Gm88 protein (Lrrc73), Mus musculus

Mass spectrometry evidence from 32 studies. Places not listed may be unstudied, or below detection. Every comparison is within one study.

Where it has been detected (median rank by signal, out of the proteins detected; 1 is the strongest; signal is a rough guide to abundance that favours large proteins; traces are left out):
• dentate gyrus [no. 2200 of 4700 (1 study)]
• striatum [no. 2600 of 5500 (2 studies, 2400 to 2800)]
• cerebral cortex [no. 3400 of 6700 (6 studies, 2700 to 5400)]
• hippocampus [no. 3600 of 6700 (9 studies, middle half 2700 to 4000)]
• brain [no. 3700 of 6700 (9 studies, middle half 3100 to 4900)]
• prefrontal cortex [no. 3500 of 6200 (3 studies, 2100 to 4300)]
• cortex [no. 2900 of 4200 (1 study)]
• primary neurons [no. 4800 of 9200 (1 study)]
• hippocampal neurons [no. 5000 of 8000 (1 study)]
• cortical neurons [no. 5000 of 7300 (2 studies, 4000 to 6000)]
• thalamus [no. 6000 of 8800 (1 study)]

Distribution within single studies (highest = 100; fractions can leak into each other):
• frontal cortex 100, hippocampus 77, striatum 52, septum 40, down to cerebellum 24

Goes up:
• brain of C57BL/6J mice | 4 weeks vs 1 week of age | 1.6× (n=9)

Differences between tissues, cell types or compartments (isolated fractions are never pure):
• Mus musculus | cerebellum vs frontal cortex | 4.2× lower (n=8)
• Mus musculus | hippocampus vs cerebral cortex | 1.6× lower (n=16)
• Mus musculus | kidney vs brain | 6× lower (n=2)
• Mus musculus | liver vs brain | 4.9× lower (n=2)